Title: SST (Somatostatin), Homo sapiens

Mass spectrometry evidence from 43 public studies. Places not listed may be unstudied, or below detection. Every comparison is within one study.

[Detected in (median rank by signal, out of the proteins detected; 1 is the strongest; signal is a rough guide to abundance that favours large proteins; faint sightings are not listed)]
* pancreatic islets; #19 of 3600 (3 studies, 3 to 57)
* K cells; #5 of 23 (1 study)
* jejunum; #20 of 160 (1 study)
* duodenal organoid cells; #11 of 23 (1 study)
* intestine; #260 of 2200 (1 study)
* iPSC-derived dopaminergic neurons; #760 of 8800 (1 study)
* brainstem organoids; #580 of 3000 (1 study)
* cerebrospinal fluid; #350 of 1100 (11 studies, middle half 260 to 540)
* stem cell-derived islets; #840 of 4700 (1 study)
* pancreatic neuroendocrine neoplasm; #1200 of 7000 (1 study)
* pancreatic tumor; #2000 of 8200 (2 studies, 470 to 3500)
* TT cells; #2300 of 8100 (1 study)
* cerebral cortex; #2500 of 5600 (1 study)
* hippocampus; #2400 of 4800 (1 study)
* NBL-S cells; #2500 of 3900 (1 study)
* proximal tubular epithelial cells; #3300 of 6400 (1 study)
* frontal cortex; #3100 of 5100 (2 studies, 2200 to 4000)
* iPSC-derived neurons; #3600 of 6600 (1 study)
* pancreatic duct-like organoids; #3000 of 4200 (1 study)
* exocrine pancreas; #3800 of 6700 (1 study)
* prefrontal cortex; #4500 of 8500 (1 study)
* esophagus; #3800 of 6000 (1 study)
* cerebral organoids; #5100 of 7800 (1 study)

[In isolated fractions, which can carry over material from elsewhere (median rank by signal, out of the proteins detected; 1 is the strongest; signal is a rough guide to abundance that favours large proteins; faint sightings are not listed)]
* iPSC-derived motor neurons, synaptosomes; #240 of 3300 (1 study)
* Kelly cells, culture medium; #150 of 690 (1 study)
* NBL-S cells, plasma membrane; #1000 of 4800 (1 study)

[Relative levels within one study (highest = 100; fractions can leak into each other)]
* TT cells 100

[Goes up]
* C9ORF72 frontotemporal dementia vs control [synaptosomes from postmortem human frontal cortex]: 2.8-fold (n=10)
* day 15 of differentiation vs day 0, wild type [human LUHMES cells differentiated towards neurons in culture]: quantified only in WT day 15 (n=3)

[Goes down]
* subarachnoid hemorrhage vs control [cerebrospinal fluid from human patients]: 4.6-fold (n=4)

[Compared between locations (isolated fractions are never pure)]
* TPH1-Venus positive enterochromaffin cells vs TPH1-Venus negative cells [FACS-sorted cells from human duodenal organoids]: 16-fold higher (n=5)
* Venus-positive (proglucagon-expressing) cells vs Venus-negative cells [FACS-sorted cells from human ileal organoids with a Venus reporter in the proglucagon gene]: quantified only in Venus negative (n=3)
* islets vs exocrine tissue, non-pregnant [Homo sapiens]: 33-fold higher (n=6)